## Sus scrofa Maltase-glucoamylase (MGAM)

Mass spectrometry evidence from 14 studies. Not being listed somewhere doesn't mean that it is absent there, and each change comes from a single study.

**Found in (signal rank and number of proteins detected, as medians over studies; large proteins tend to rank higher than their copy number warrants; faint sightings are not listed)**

  ileal contents — no. 3 of 270 (1 study)
  jejunum — no. 53 of 3500 (1 study)
  duodenum — no. 260 of 3500 (1 study)
  blood serum — no. 82 of 320 (1 study)
  ileum — no. 420 of 3300 (1 study)
  stomach pylorus — no. 510 of 3000 (1 study)
  lung — no. 950 of 6100 (1 study)
  breast — no. 560 of 2200 (1 study)
  lung upper lobe — no. 990 of 2900 (1 study)
  proximal colon — no. 1200 of 3500 (1 study)
  lung — no. 1500 of 4600 (1 study)
  fermented sausage (Sus scrofa with Lactococcus lactis) — no. 1100 of 1900 (1 study)
  distal colon — no. 1400 of 3200 (1 study)
  cecum — no. 1600 of 3500 (1 study)
  lung lower lobe — no. 1800 of 3200 (1 study)
  pancreas — no. 2600 of 6500 (2 studies, 1100 to 4100)
  endometrium — no. 2400 of 5100 (1 study)
  pituitary gland — no. 2800 of 6400 (1 study)
  anterior pituitary cells — no. 3800 of 6400 (1 study)

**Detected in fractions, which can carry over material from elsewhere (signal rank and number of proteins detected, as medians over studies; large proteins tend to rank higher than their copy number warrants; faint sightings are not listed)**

  blood plasma, depleted of abundant proteins — no. 120 of 1100 (1 study)

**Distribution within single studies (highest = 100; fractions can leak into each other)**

  jejunum 100, proximal colon 47, distal colon 46

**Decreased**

  abdominal sepsis with early APRV vs sham laparotomy, in blood plasma of female Yorkshire pigs depleted of abundant proteins, 36 h into the experiment: 1.8-fold (n=4)

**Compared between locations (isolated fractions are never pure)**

  jejunum vs proximal colon, in gastrointestinal mucus of adult pig: 2.1-fold higher (n=3)